Gal (Galanin peptides) in Mus musculus

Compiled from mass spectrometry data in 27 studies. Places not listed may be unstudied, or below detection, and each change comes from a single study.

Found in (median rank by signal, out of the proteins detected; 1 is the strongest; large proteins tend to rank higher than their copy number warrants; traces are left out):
* large intestine; rank 690 of 7300 (1 study)
* small intestine; rank 1000 of 5200 (1 study)
* hypothalamus; rank 1400 of 6200 (6 studies, 14 to 2600)
* intestine; rank 2100 of 7800 (2 studies, 1500 to 2800)
* cerebrospinal fluid; rank 1100 of 1900 (1 study)
* stomach; rank 3000 of 7700 (2 studies, 1700 to 4300)
* colon; rank 3200 of 8200 (2 studies, 2500 to 3900)
* proximal colon; rank 3100 of 5900 (1 study)
* ileum; rank 3100 of 6100 (1 study)
* jejunum; rank 3400 of 6700 (2 studies, 1100 to 5700)
* pancreas; rank 3500 of 7000 (3 studies, 180 to 4600)
* primary myoblasts; rank 2800 of 4100 (1 study)
* brain; rank 3800 of 7500 (4 studies, 1900 to 4700)
* thalamus; rank 6000 of 8800 (1 study)

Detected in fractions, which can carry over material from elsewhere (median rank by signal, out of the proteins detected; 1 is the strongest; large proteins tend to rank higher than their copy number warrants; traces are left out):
* pancreas, peptide fraction (molecular weight cut-off filtrate); rank 90 of 510 (1 study)

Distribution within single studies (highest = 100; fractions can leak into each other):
* large intestine 100, small intestine 57, stomach 35, brain 20

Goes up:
* tear fluid of C57BL/6 mice; female vs male, in young mice: 3.9× (n=9)
* tear fluid of C57BL/6 mice; female vs male, in aged mice: 5.7× (n=9)

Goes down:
* cultured dorsal root ganglion explants of adult wild-type mice; oxaliplatin (50 uM, 48 h) vs vehicle: 1.6× (n=4)
* pancreas of mice; cerulein-induced acute pancreatitis vs sham: 3.3× (n=6)
* primary myoblasts isolated from mouse gastrocnemius muscle and expanded in culture; ERK inhibitor (24 h) vs DMSO: quantified only in DMSO control (n=3)

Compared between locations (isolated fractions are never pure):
* Mus musculus; distal vs proximal colon epithelium: 1.5× lower (n=4)
* Mus musculus; cranial vs spinal motor neurons, both untreated at 0 h: 2.7× higher (n=2)
* Mus musculus; epithelial cell-enriched fraction vs whole jejunum tissue: 9.3× lower (n=9)